== SPAC222.08c Uncharacterized glutaminase C222.08c, Schizosaccharomyces pombe ==

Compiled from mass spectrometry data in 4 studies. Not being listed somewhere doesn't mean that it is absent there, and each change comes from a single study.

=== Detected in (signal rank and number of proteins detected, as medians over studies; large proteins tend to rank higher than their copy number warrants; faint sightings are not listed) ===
* cultured cells: no. 1200 of 2400 (3 studies, 600 to 1200)

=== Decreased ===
* fission yeast p41-nmt1:slp1 cells grown in EMM; thiamine (6 h, slp1 repression) vs 0 h: 1.7-fold (n=4)
* Schizosaccharomyces pombe whole-cell lysates; phosphate-free medium for 8 h vs before starvation: 1.4-fold
* Schizosaccharomyces pombe whole-cell lysates; phosphate-free medium for 12 h vs before starvation: 1.5-fold
* Schizosaccharomyces pombe whole-cell lysates; phosphate-free medium for 24 h vs before starvation: 1.9-fold